Zbtb40 (Zinc finger and BTB domain containing 40) in Mus musculus

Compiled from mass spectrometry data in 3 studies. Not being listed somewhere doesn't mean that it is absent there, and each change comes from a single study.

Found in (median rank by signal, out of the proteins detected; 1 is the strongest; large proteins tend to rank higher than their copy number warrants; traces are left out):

* kidney glomerulus; rank 5100 of 8800 (1 study)
* hepatoma cells; rank 5900 of 8600 (1 study)

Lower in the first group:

* Ctu1 knockout vs control, both with 50 nM rapamycin, in mouse EPP2 pancreatic cancer cells with doxycycline-induced Cas9: 1.9-fold (n=5)